**Protein content of human KGN granulosa cell tumor cells grown at low and atmospheric oxygen (rows 1–434 of 3475)**

KGN is a widely used human cell line derived from a granulosa cell tumor of the ovary. It serves as a model for both tumorous and normal granulosa cells. Here whole cells grown for ten days either at 1% oxygen (hypoxia) or at atmospheric oxygen were analysed together, so the list reflects both culture conditions.

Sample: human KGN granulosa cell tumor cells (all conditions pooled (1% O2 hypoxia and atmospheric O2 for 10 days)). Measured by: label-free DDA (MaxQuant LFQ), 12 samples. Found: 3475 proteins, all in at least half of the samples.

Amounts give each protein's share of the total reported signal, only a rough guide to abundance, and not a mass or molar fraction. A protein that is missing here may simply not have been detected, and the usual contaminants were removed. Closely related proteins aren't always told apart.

1. ACTG1 Actin, cytoplasmic 2 — 3.5%
2. S100A6 Protein S100-A6 — 2.2%
3. VIM Vimentin — 2%
4. ACTA2/ACTG2 Actin, aortic smooth muscle — 1.4%
5. H2BC14/H2BC15/H2BC9/… Histone H2B type 1-M — 1.1%
6. GAPDH Glyceraldehyde-3-phosphate dehydrogenase — 1.1%
7. TUBA1C Tubulin alpha-1C chain — 1.1%
8. H2AC14/H2AC11/H2AC6/… Histone H2A type 1-J — 1%
9. PKM Pyruvate kinase PKM — 0.95%
10. EEF1A1/EEF1A1P5 Elongation factor 1-alpha 1 — 0.85%
11. TUBB2B Tubulin beta-2B chain — 0.78%
12. ENO1 Alpha-enolase — 0.77%
13. ANXA2/ANXA2P2 Annexin A2 — 0.71%
14. MYH9 Myosin-9 — 0.71%
15. CFL1 Cofilin-1 — 0.69%
16. PFN1 Profilin-1 — 0.67%
17. TMSB4X Thymosin beta-4 — 0.64%
18. PPIA Peptidyl-prolyl cis-trans isomerase A — 0.63%
19. ANXA5 Annexin A5 — 0.63%
20. TMSB10 Thymosin beta-10 — 0.63%
21. HSPA8 Heat shock cognate 71 kDa protein — 0.55%
22. H4C1 Histone H4 — 0.55%
23. ACTN4 Alpha-actinin-4 — 0.51%
24. HSP90AB1 Heat shock protein HSP 90-beta — 0.49%
25. MYL6 Myosin light polypeptide 6 — 0.48%
26. YWHAZ 14-3-3 protein zeta/delta — 0.47%
27. RPS27A/UBC Ubiquitin-ribosomal protein eS31 fusion protein — 0.46%
28. TPI1 Triosephosphate isomerase — 0.45%
29. LDHA L-lactate dehydrogenase A chain — 0.44%
30. TUBB Tubulin beta chain — 0.43%
31. YWHAE 14-3-3 protein epsilon — 0.41%
32. PGK1 Phosphoglycerate kinase 1 — 0.4%
33. TAGLN2 Transgelin-2 — 0.38%
34. TXN Thioredoxin — 0.38%
35. H3-3A Histone H3.3 — 0.37%
36. HSPB1 Heat shock protein beta-1 — 0.37%
37. ANXA1 Annexin A1 — 0.37%
38. MSN Moesin — 0.36%
39. H1-2 Histone H1.2 — 0.36%
40. LMNA Prelamin-A/C — 0.35%
41. LGALS1 Galectin-1 — 0.35%
42. TPM3 Tropomyosin 3 — 0.35%
43. PRDX1 Peroxiredoxin-1 — 0.34%
44. PGAM1 Phosphoglycerate mutase 1 — 0.34%
45. RPLP2 Large ribosomal subunit protein P2 — 0.34%
46. AHNAK Neuroblast differentiation-associated protein AHNAK — 0.33%
47. CALR Calreticulin — 0.33%
48. SERPINH1 Serpin H1 — 0.32%
49. TUBB4A Tubulin beta-4A chain — 0.3%
50. HSP90AA1 Heat shock protein HSP 90-alpha — 0.3%
51. HNRNPA2B1 Heterogeneous nuclear ribonucleoproteins A2/B1 — 0.3%
52. TUBA1B Tubulin alpha-1B chain — 0.29%
53. FLNA Filamin-A — 0.29%
54. ALDOA Fructose-bisphosphate aldolase A — 0.29%
55. YWHAQ 14-3-3 protein theta — 0.28%
56. RPLP1 Large ribosomal subunit protein P1 — 0.27%, detected in 11 of 12
57. CALD1 Caldesmon — 0.26%
58. PDIA3 Protein disulfide-isomerase A3 — 0.26%
59. EZR Ezrin — 0.26%
60. HSPA5 Endoplasmic reticulum chaperone BiP — 0.26%
61. PTBP1 Polypyrimidine tract-binding protein 1 — 0.26%
62. UCHL1 Ubiquitin carboxyl-terminal hydrolase isozyme L1 — 0.26%
63. PPIB Peptidyl-prolyl cis-trans isomerase B — 0.25%
64. HNRNPK Heterogeneous nuclear ribonucleoprotein K — 0.25%
65. FLNB Filamin-B — 0.23%
66. CLIC1 Chloride intracellular channel protein 1 — 0.23%
67. TPM4 Tropomyosin alpha-4 chain — 0.23%
68. MYL12B Myosin regulatory light chain 12B — 0.23%
69. CALM3/CALM2/CALM1 Calmodulin-3 — 0.22%
70. HSP90B1 Endoplasmin — 0.22%
71. AHSA1 Activator of 90 kDa heat shock protein ATPase homolog 1 — 0.22%
72. RPS19 Small ribosomal subunit protein eS19 — 0.22%
73. EEF2 Elongation factor 2 — 0.22%
74. CAP1 Adenylyl cyclase-associated protein 1 — 0.22%
75. ACTN1 Alpha-actinin-1 — 0.21%
76. SET Protein SET — 0.2%
77. NPM1 Nucleophosmin — 0.19%
78. P4HB Protein disulfide-isomerase — 0.18%
79. TPM1 Tropomyosin 1 — 0.18%
80. S100A11 Protein S100-A11 — 0.17%
81. LDHB L-lactate dehydrogenase B chain — 0.16%
82. HNRNPC Heterogeneous nuclear ribonucleoproteins C1/C2 — 0.16%
83. RTN4 Reticulon-4 — 0.16%
84. ENO2 Gamma-enolase — 0.16%
85. PLEC Plectin — 0.16%
86. SLC25A5 ADP/ATP translocase 2 — 0.16%
87. HNRNPD Heterogeneous nuclear ribonucleoprotein D0 — 0.15%
88. PLS3 Plastin-3 — 0.15%
89. MDH2 Malate dehydrogenase, mitochondrial — 0.15%
90. RPLP0/RPLP0P6 Large ribosomal subunit protein uL10 — 0.15%
91. RPS5 Small ribosomal subunit protein uS7 — 0.15%
92. ANXA6 Annexin A6 — 0.15%
93. GSTP1 Glutathione S-transferase P — 0.15%
94. HNRNPA0 Heterogeneous nuclear ribonucleoprotein A0 — 0.15%
95. HSPD1 60 kDa heat shock protein, mitochondrial — 0.15%
96. EIF5A/EIF5AL1 Eukaryotic translation initiation factor 5A-1 — 0.15%
97. RAN GTP-binding nuclear protein Ran — 0.15%
98. NAP1L1 Nucleosome assembly protein 1-like 1 — 0.15%
99. CALU Calumenin — 0.15%
100. TXNRD1 Thioredoxin reductase 1, cytoplasmic — 0.15%
101. CCT6A T-complex protein 1 subunit zeta — 0.15%
102. HNRNPU Heterogeneous nuclear ribonucleoprotein U — 0.15%
103. YWHAB 14-3-3 protein beta/alpha — 0.15%
104. H2AZ2/H2AZ1 Histone H2A.V — 0.14%
105. RPS25 Small ribosomal subunit protein eS25 — 0.14%
106. RPL27A Large ribosomal subunit protein uL15 — 0.14%
107. CD44 CD44 antigen — 0.14%
108. ATP5F1B ATP synthase F(1) complex subunit beta, mitochondrial — 0.14%
109. RPS13 Small ribosomal subunit protein uS15 — 0.14%
110. TXNDC5 Thioredoxin domain-containing protein 5 — 0.14%
111. S100A10 Protein S100-A10 — 0.14%
112. BANF1 Barrier-to-autointegration factor — 0.14%
113. VCL Vinculin — 0.13%
114. RPS28 Small ribosomal subunit protein eS28 — 0.13%
115. RPL18 Large ribosomal subunit protein eL18 — 0.13%
116. IQGAP1 Ras GTPase-activating-like protein IQGAP1 — 0.13%
117. UBA1 Ubiquitin-like modifier-activating enzyme 1 — 0.13%
118. EEF1B2 Elongation factor 1-beta — 0.13%
119. SOD1 Superoxide dismutase [Cu-Zn] — 0.13%
120. ATP5F1A ATP synthase F(1) complex subunit alpha, mitochondrial — 0.13%
121. PRDX4 Peroxiredoxin-4 — 0.13%
122. FLNC Filamin-C — 0.13%
123. PDIA6 Protein disulfide-isomerase A6 — 0.13%
124. RPS8 Small ribosomal subunit protein eS8 — 0.13%
125. HNRNPH1 Heterogeneous nuclear ribonucleoprotein H — 0.13%
126. COTL1 Coactosin-like protein — 0.13%
127. MIF Macrophage migration inhibitory factor — 0.13%
128. RPS10 — 0.13%
129. KRT18 Keratin, type I cytoskeletal 18 — 0.12%
130. EEF1D Elongation factor 1-delta — 0.12%
131. RPS20 Small ribosomal subunit protein uS10 — 0.12%
132. RPSA Small ribosomal subunit protein uS2 — 0.12%
133. RPL26 Large ribosomal subunit protein uL24 — 0.12%
134. RPS14 Small ribosomal subunit protein uS11 — 0.12%
135. C1QBP Complement component 1 Q subcomponent-binding protein, mitochondrial — 0.12%
136. RPL6 Large ribosomal subunit protein eL6 — 0.12%
137. TSN Translin — 0.11%
138. HNRNPA1/HNRNPA1L2/HNRNPA1L3 Heterogeneous nuclear ribonucleoprotein A1 — 0.11%
139. RPS7 Small ribosomal subunit protein eS7 — 0.11%
140. CANX Calnexin — 0.11%
141. PLIN3 Perilipin-3 — 0.11%
142. YWHAG 14-3-3 protein gamma — 0.11%
143. MACF1 Microtubule actin crosslinking factor 1 — 0.11%
144. CAV1 Caveolin-1 — 0.11%
145. RPS2 Small ribosomal subunit protein uS5 — 0.11%
146. TKT Transketolase — 0.11%
147. SFPQ Splicing factor, proline- and glutamine-rich — 0.11%
148. RPL11 Large ribosomal subunit protein uL5 — 0.11%
149. NME2/NME2P1 Nucleoside diphosphate kinase B — 0.11%
150. RPL4 Large ribosomal subunit protein uL4 — 0.1%
151. HSPE1 10 kDa heat shock protein, mitochondrial — 0.1%
152. RPL23A Large ribosomal subunit protein uL23 — 0.1%
153. GDI2 Rab GDP dissociation inhibitor beta — 0.1%
154. NAP1L4 Nucleosome assembly protein 1-like 4 — 0.1%
155. DHX9 ATP-dependent RNA helicase A — 0.1%
156. TAGLN Transgelin — 0.1%
157. TPT1 Translationally-controlled tumor protein — 0.1%
158. TLN1 Talin-1 — 0.1%
159. CNN3 Calponin-3 — 0.1%
160. RNH1 Ribonuclease inhibitor — 0.1%
161. HLA-B HLA class I histocompatibility antigen, B alpha chain — 0.1%
162. GPI Glucose-6-phosphate isomerase — 0.1%
163. CLTC Clathrin heavy chain 1 — 0.1%
164. RPS12 Small ribosomal subunit protein eS12 — 0.1%
165. GNB1 Guanine nucleotide-binding protein G(I)/G(S)/G(T) subunit beta-1 — 0.1%
166. RAP1B/RAP1BL Ras-related protein Rap-1b — 0.099%
167. WDR1 WD repeat-containing protein 1 — 0.099%
168. HMGB1/HMGB1P1 High mobility group protein B1 — 0.098%
169. NCL Nucleolin — 0.098%
170. G6PD Glucose-6-phosphate 1-dehydrogenase — 0.097%
171. DPYSL3 Dihydropyrimidinase-related protein 3 — 0.096%
172. RIC8A Chaperone Ric-8A — 0.095%
173. SPTBN1 Spectrin beta chain, non-erythrocytic 1 — 0.095%
174. RPL23 Large ribosomal subunit protein uL14 — 0.095%
175. PRDX6 Peroxiredoxin-6 — 0.094%
176. RPL7 Large ribosomal subunit protein uL30 — 0.093%
177. GANAB Neutral alpha-glucosidase AB — 0.093%
178. EEF1G Elongation factor 1-gamma — 0.093%
179. SPTAN1 Spectrin alpha chain, non-erythrocytic 1 — 0.093%
180. RPL22 Large ribosomal subunit protein eL22 — 0.092%
181. CKAP4 Cytoskeleton-associated protein 4 — 0.092%
182. LRRC59 Leucine-rich repeat-containing protein 59 — 0.092%
183. LASP1 LIM and SH3 domain protein 1 — 0.091%
184. PRDX2 Peroxiredoxin-2 — 0.091%
185. RPS9 Small ribosomal subunit protein uS4 — 0.091%
186. RPS3A Small ribosomal subunit protein eS1 — 0.091%
187. KPNB1 Importin subunit beta-1 — 0.09%
188. RPL7A Large ribosomal subunit protein eL8 — 0.09%
189. EIF3F Eukaryotic translation initiation factor 3 subunit F — 0.09%
190. SH3BGRL3 SH3 domain-binding glutamic acid-rich-like protein 3 — 0.089%
191. RPS4X/RPS4Y2 Small ribosomal subunit protein eS4, X isoform — 0.089%
192. ERH Enhancer of rudimentary homolog — 0.089%
193. VDAC1 Non-selective voltage-gated ion channel VDAC1 — 0.089%
194. RPL19 Large ribosomal subunit protein eL19 — 0.089%
195. RPL12 Large ribosomal subunit protein uL11 — 0.088%
196. SYNCRIP Heterogeneous nuclear ribonucleoprotein Q — 0.088%
197. RPS6 Small ribosomal subunit protein eS6 — 0.087%
198. PFKP ATP-dependent 6-phosphofructokinase, platelet type — 0.087%
199. GNG12 Guanine nucleotide-binding protein G(I)/G(S)/G(O) subunit gamma-12 — 0.087%
200. STMN1 Stathmin — 0.086%
201. RPS18 Small ribosomal subunit protein uS13 — 0.085%
202. EIF4A1 Eukaryotic initiation factor 4A-I — 0.085%
203. VCP Transitional endoplasmic reticulum ATPase — 0.084%
204. PRDX5 Peroxiredoxin-5, mitochondrial — 0.084%
205. SEPTIN2 Septin-2 — 0.083%
206. ACTBL2 Beta-actin-like protein 2 — 0.083%, detected in 11 of 12
207. ARF4 ADP-ribosylation factor 4 — 0.083%
208. ARHGDIA Rho GDP-dissociation inhibitor 1 — 0.083%
209. FTH1 Ferritin heavy chain — 0.083%
210. HSPA9 Stress-70 protein, mitochondrial — 0.083%
211. DDX5 Probable ATP-dependent RNA helicase DDX5 — 0.083%
212. HNRNPAB Heterogeneous nuclear ribonucleoprotein A/B — 0.083%
213. PCBP1 Poly(rC)-binding protein 1 — 0.083%
214. RAB1B/RAB1C Ras-related protein Rab-1B — 0.082%
215. ITGB1 Integrin beta-1 — 0.082%
216. RPL8 Large ribosomal subunit protein uL2 — 0.082%
217. CSTB Cystatin-B — 0.082%
218. FSCN1 Fascin — 0.082%
219. RPL10A Large ribosomal subunit protein uL1 — 0.081%
220. MARCKS Myristoylated alanine-rich C-kinase substrate — 0.081%
221. YBX1 Y-box-binding protein 1 — 0.081%
222. RACK1 Small ribosomal subunit protein RACK1 — 0.081%
223. PRDX3 Thioredoxin-dependent peroxide reductase, mitochondrial — 0.08%
224. PDIA4 Protein disulfide-isomerase A4 — 0.08%
225. CAPZB F-actin-capping protein subunit beta — 0.08%
226. RPS11 Small ribosomal subunit protein uS17 — 0.08%
227. HNRNPDL Heterogeneous nuclear ribonucleoprotein D-like — 0.08%
228. SRSF3 Serine/arginine-rich splicing factor 3 — 0.079%
229. RPS3 Small ribosomal subunit protein uS3 — 0.079%
230. CTSB Cathepsin B — 0.078%
231. PTGES3 Prostaglandin E synthase 3 — 0.077%
232. RPL13 Large ribosomal subunit protein eL13 — 0.077%
233. RPL14 Large ribosomal subunit protein eL14 — 0.077%
234. B2M Beta-2-microglobulin — 0.077%
235. PHB1 Prohibitin 1 — 0.077%
236. RPL17 Large ribosomal subunit protein uL22 — 0.076%
237. GNB2 Guanine nucleotide-binding protein G(I)/G(S)/G(T) subunit beta-2 — 0.076%
238. WARS1 Tryptophan--tRNA ligase, cytoplasmic — 0.075%
239. PCBP2 Poly(rC)-binding protein 2 — 0.075%
240. RPL15 Large ribosomal subunit protein eL15 — 0.074%
241. CLIC4 Chloride intracellular channel protein 4 — 0.074%
242. PRKCSH Glucosidase 2 subunit beta — 0.074%
243. HNRNPH3 Heterogeneous nuclear ribonucleoprotein H3 — 0.073%
244. CAPZA1 F-actin-capping protein subunit alpha-1 — 0.073%
245. PABPC1 Polyadenylate-binding protein 1 — 0.073%
246. CTNNB1 Catenin beta-1 — 0.073%
247. CYB5R3 NADH-cytochrome b5 reductase 3 — 0.073%
248. CAVIN1 Caveolae-associated protein 1 — 0.072%
249. RPL32 Large ribosomal subunit protein eL32 — 0.072%
250. PARK7 Parkinson disease protein 7 — 0.072%
251. FAM98B Protein FAM98B — 0.072%, detected in 10 of 12
252. PDLIM7 PDZ and LIM domain protein 7 — 0.072%
253. RCN1 Reticulocalbin-1 — 0.071%
254. YWHAH 14-3-3 protein eta — 0.071%
255. RPS16 Small ribosomal subunit protein uS9 — 0.071%
256. CAPNS1 Calpain small subunit 1 — 0.07%
257. MVP Major vault protein — 0.07%
258. RPS26/RPS26P11 Small ribosomal subunit protein eS26 — 0.069%
259. RPL27 Large ribosomal subunit protein eL27 — 0.069%
260. HLA-C HLA class I histocompatibility antigen, C alpha chain — 0.068%
261. RPS15A 40S ribosomal protein S15a — 0.068%
262. RPL34 Large ribosomal subunit protein eL34 — 0.068%
263. PSAP Prosaposin — 0.067%
264. EHD1 EH domain-containing protein 1 — 0.067%
265. PTGIS Prostacyclin synthase — 0.067%
266. RPL31 Large ribosomal subunit protein eL31 — 0.066%
267. RAB11B Ras-related protein Rab-11B — 0.066%
268. CSRP1 Cysteine and glycine-rich protein 1 — 0.066%
269. RPL24 Large ribosomal subunit protein eL24 — 0.065%
270. RPS23 Small ribosomal subunit protein uS12 — 0.065%
271. TUBB3 Tubulin beta-3 chain — 0.065%
272. TAF15 TATA-binding protein-associated factor 2N — 0.065%
273. RAB10 Ras-related protein Rab-10 — 0.065%
274. DNAJA1 DnaJ homolog subfamily A member 1 — 0.065%
275. RPL29 Large ribosomal subunit protein eL29 — 0.064%
276. ACTR3 Actin-related protein 3 — 0.064%
277. RPL5 Large ribosomal subunit protein uL18 — 0.064%
278. FASN Fatty acid synthase — 0.064%
279. NACA Nascent polypeptide-associated complex subunit alpha — 0.064%
280. HNRNPL Heterogeneous nuclear ribonucleoprotein L — 0.064%
281. TUFM Elongation factor Tu, mitochondrial — 0.064%
282. SUMO2/SUMO4 Small ubiquitin-related modifier 2 — 0.064%
283. RPS27 Small ribosomal subunit protein eS27 — 0.063%
284. RPL10 Large ribosomal subunit protein uL16 — 0.063%
285. CCT2 T-complex protein 1 subunit beta — 0.063%
286. KHDRBS1 KH domain-containing, RNA-binding, signal transduction-associated protein 1 — 0.062%
287. RPL18A Large ribosomal subunit protein eL20 — 0.062%
288. PEBP1 Phosphatidylethanolamine-binding protein 1 — 0.062%
289. RAB6A/RAB6B Ras-related protein Rab-6A — 0.062%
290. HNRNPM Heterogeneous nuclear ribonucleoprotein M — 0.062%
291. DPYSL2 Dihydropyrimidinase-related protein 2 — 0.062%
292. RPS29 Small ribosomal subunit protein uS14 — 0.061%
293. EIF1 Eukaryotic translation initiation factor 1 — 0.061%
294. DDOST Dolichyl-diphosphooligosaccharide--protein glycosyltransferase 48 kDa subunit — 0.061%
295. CORO1C Coronin-1C — 0.06%
296. GLS Glutaminase kidney isoform, mitochondrial — 0.06%
297. PGM1 Phosphoglucomutase-1 — 0.06%
298. ANP32A Acidic leucine-rich nuclear phosphoprotein 32 family member A — 0.06%
299. CCT8 T-complex protein 1 subunit theta — 0.06%
300. DYNC1H1 Cytoplasmic dynein 1 heavy chain 1 — 0.059%
301. PRKDC DNA-dependent protein kinase catalytic subunit — 0.059%
302. CBR1 Carbonyl reductase [NADPH] 1 — 0.059%
303. MAP4 Microtubule-associated protein 4 — 0.059%
304. PPP1CA Serine/threonine-protein phosphatase PP1-alpha catalytic subunit — 0.059%
305. RPL13A Large ribosomal subunit protein uL13 — 0.059%
306. EIF3M Eukaryotic translation initiation factor 3 subunit M — 0.059%
307. UTRN Utrophin — 0.058%
308. ILF2 Interleukin enhancer-binding factor 2 — 0.058%
309. SEPTIN7 Septin-7 — 0.058%
310. ACY1 Aminoacylase-1 — 0.058%, detected in 11 of 12
311. PDLIM1 PDZ and LIM domain protein 1 — 0.057%
312. LAMP1 Lysosome-associated membrane glycoprotein 1 — 0.057%
313. MATR3 Matrin-3 — 0.057%
314. IPO5 Importin-5 — 0.057%
315. HDGF Hepatoma-derived growth factor — 0.057%
316. CTNNA1 Catenin alpha-1 — 0.057%
317. SUPT16H FACT complex subunit SPT16 — 0.056%
318. ARF1/ARF3 ADP-ribosylation factor 1 — 0.056%
319. RPN1 Dolichyl-diphosphooligosaccharide--protein glycosyltransferase subunit 1 — 0.056%
320. BCAT1 Branched-chain-amino-acid aminotransferase, cytosolic — 0.056%
321. TPD52L2 Tumor protein D54 — 0.056%
322. UGDH UDP-glucose 6-dehydrogenase — 0.056%
323. SERBP1 SERPINE1 mRNA-binding protein 1 — 0.055%
324. ERP29 Endoplasmic reticulum resident protein 29 — 0.055%
325. SRSF2 Serine/arginine-rich splicing factor 2 — 0.055%
326. PYGB Glycogen phosphorylase, brain form — 0.055%
327. ACLY ATP-citrate synthase — 0.055%
328. PPIL1 Peptidyl-prolyl cis-trans isomerase-like 1 — 0.055%
329. PSMD2 26S proteasome non-ATPase regulatory subunit 2 — 0.055%
330. RPS17 Small ribosomal subunit protein eS17 — 0.055%
331. TMEM109 Voltage-gated monoatomic cation channel TMEM109 — 0.055%
332. STIP1 Stress-induced-phosphoprotein 1 — 0.055%
333. ATL3 Atlastin-3 — 0.054%
334. RPL9 Large ribosomal subunit protein uL6 — 0.054%
335. XRCC5 X-ray repair cross-complementing protein 5 — 0.054%
336. DBI Acyl-CoA-binding protein — 0.054%
337. CCT5 T-complex protein 1 subunit epsilon — 0.054%
338. RPS21 Small ribosomal subunit protein eS21 — 0.054%
339. ZYX Zyxin — 0.053%
340. HPCAL1/HPCA Hippocalcin-like protein 1 — 0.053%
341. CCT3 T-complex protein 1 subunit gamma — 0.053%
342. DDX39B Spliceosome RNA helicase DDX39B — 0.053%
343. ACTR1A Alpha-centractin — 0.053%
344. ACTR2 Actin-related protein 2 — 0.053%
345. CTSD Cathepsin D — 0.053%
346. PSMA6 Proteasome subunit alpha type-6 — 0.052%
347. MDH1 Malate dehydrogenase, cytoplasmic — 0.052%
348. HSPA1B/HSPA1A Heat shock 70 kDa protein 1B — 0.052%
349. TUBB6 Tubulin beta-6 chain — 0.052%
350. EHD2 EH domain-containing protein 2 — 0.051%
351. LAMP2 Lysosome-associated membrane glycoprotein 2 — 0.051%
352. CDC5L Cell division cycle 5-like protein — 0.051%
353. CSE1L Exportin-2 — 0.051%
354. PSMA7 Proteasome subunit alpha type-7 — 0.051%
355. PEA15 Astrocytic phosphoprotein PEA-15 — 0.051%
356. PSMA5 Proteasome subunit alpha type-5 — 0.051%
357. RPN2 Dolichyl-diphosphooligosaccharide--protein glycosyltransferase subunit 2 — 0.051%
358. RPL21 Large ribosomal subunit protein eL21 — 0.051%
359. XRCC6 X-ray repair cross-complementing protein 6 — 0.05%
360. FKBP1A Peptidyl-prolyl cis-trans isomerase FKBP1A — 0.05%
361. NIBAN2 Protein Niban 2 — 0.05%
362. MGARP Protein MGARP — 0.049%
363. DSTN Destrin — 0.049%
364. DBN1 Drebrin — 0.049%
365. MT-CO2 Cytochrome c oxidase subunit 2 — 0.049%
366. KRT7 Keratin, type II cytoskeletal 7 — 0.049%
367. SRSF7 Serine/arginine-rich splicing factor 7 — 0.049%
368. NONO Non-POU domain-containing octamer-binding protein — 0.049%
369. DDX3X ATP-dependent RNA helicase DDX3X — 0.049%
370. FN1 Fibronectin — 0.049%
371. MTPN Myotrophin — 0.049%
372. PDLIM5 PDZ and LIM domain protein 5 — 0.049%
373. ATP1B3 Sodium/potassium-transporting ATPase subunit beta-3 — 0.048%
374. FLOT1 Flotillin-1 — 0.048%
375. PAPSS2 Bifunctional 3'-phosphoadenosine 5'-phosphosulfate synthase 2 — 0.048%
376. TALDO1 Transaldolase — 0.048%
377. ESYT1 Extended synaptotagmin-1 — 0.048%
378. TMED9 Transmembrane emp24 domain-containing protein 9 — 0.048%
379. CDC42 Cell division control protein 42 homolog — 0.048%
380. CCT4 T-complex protein 1 subunit delta — 0.048%
381. DYNLL1 Dynein light chain 1, cytoplasmic — 0.048%
382. CNN2 Calponin-2 — 0.048%
383. COL1A1 Collagen alpha-1(I) chain — 0.048%
384. MAT2A S-adenosylmethionine synthase isoform type-2 — 0.048%
385. PCMT1 Protein-L-isoaspartate(D-aspartate) O-methyltransferase — 0.048%
386. CS Citrate synthase, mitochondrial — 0.048%
387. IFITM3/IFITM1/IFITM2 Interferon-induced transmembrane protein 3 — 0.047%
388. PPP2R1A Serine/threonine-protein phosphatase 2A 65 kDa regulatory subunit A alpha isoform — 0.047%
389. RAC1/RAC3 Ras-related C3 botulinum toxin substrate 1 — 0.047%
390. MACROH2A1 Core histone macro-H2A.1 — 0.047%
391. CCT7 T-complex protein 1 subunit eta — 0.047%
392. SRSF1 Serine/arginine-rich splicing factor 1 — 0.047%
393. MCFD2 Multiple coagulation factor deficiency protein 2 — 0.047%
394. FH Fumarate hydratase, mitochondrial — 0.047%
395. P4HA1 Prolyl 4-hydroxylase subunit alpha-1 — 0.047%
396. PLOD2 Procollagen-lysine,2-oxoglutarate 5-dioxygenase 2 — 0.047%
397. CD59 CD59 glycoprotein — 0.047%
398. CUTA Protein CutA — 0.047%
399. ARHGAP1 Rho GTPase-activating protein 1 — 0.046%
400. RPS15 Small ribosomal subunit protein uS19 — 0.046%
401. HNRNPA3 Heterogeneous nuclear ribonucleoprotein A3 — 0.046%
402. ARPC4 Actin-related protein 2/3 complex subunit 4 — 0.046%
403. CD63 CD63 antigen — 0.046%
404. ANXA3 Annexin A3 — 0.046%
405. AKR1C1 Aldo-keto reductase family 1 member C1 — 0.046%
406. RPL3 Large ribosomal subunit protein uL3 — 0.046%
407. PSME2 Proteasome activator complex subunit 2 — 0.046%
408. SPARC SPARC — 0.046%
409. B4DLN1 Mitochondrial dicarboxylate carrier — 0.046%
410. FTL Ferritin light chain — 0.046%
411. PSMB1 Proteasome subunit beta type-1 — 0.046%
412. YARS1 Tyrosine--tRNA ligase, cytoplasmic — 0.046%
413. UBE2N/UBE2NL Ubiquitin-conjugating enzyme E2 N — 0.045%
414. RHOC Rho-related GTP-binding protein RhoC — 0.045%
415. SRP14 Signal recognition particle 14 kDa protein — 0.045%
416. PPA1 Inorganic pyrophosphatase — 0.045%
417. IPO7 Importin-7 — 0.044%
418. UROD Uroporphyrinogen decarboxylase — 0.044%
419. DPY30 Protein dpy-30 homolog — 0.044%
420. SNTB1 Beta-1-syntrophin — 0.044%
421. ITGA3 Integrin alpha-3 — 0.044%
422. HINT1 Adenosine 5'-monophosphoramidase HINT1 — 0.044%
423. OLA1 Obg-like ATPase 1 — 0.044%
424. ACSL4 Long-chain-fatty-acid--CoA ligase 4 — 0.043%
425. VAPA Vesicle-associated membrane protein-associated protein A — 0.043%
426. U2AF2 Splicing factor U2AF 65 kDa subunit — 0.043%
427. UBE2L3/UBE2L5 Ubiquitin-conjugating enzyme E2 L3 — 0.043%
428. TUBA4A Tubulin alpha-4A chain — 0.043%
429. HLA-A HLA class I histocompatibility antigen, A alpha chain — 0.043%
430. RPL35A Large ribosomal subunit protein eL33 — 0.043%
431. RUVBL1 RuvB-like 1 — 0.043%
432. HYPK Huntingtin-interacting protein K — 0.042%
433. GBE1 1,4-alpha-glucan-branching enzyme — 0.042%
434. APEX1 DNA repair nuclease/redox regulator APEX1 — 0.042%

Cytoskeletal proteins lead the list, including cytoplasmic actin, vimentin, tubulins, myosin-9, cofilin and profilin, together with S100A6 and histones. Many glycolytic enzymes rank highly (GAPDH, PKM, ENO1, TPI1, LDHA, PGK1, PGAM1), which fits a fast-growing tumor line, part of which was kept in hypoxia. Smooth muscle actin shares most of its peptides with cytoplasmic actins, so its high rank may partly reflect those shared peptides. Values are each protein's share of the total protein signal, not absolute amounts. For each condition, the six replicates are three technical repeats of each of two KGN samples.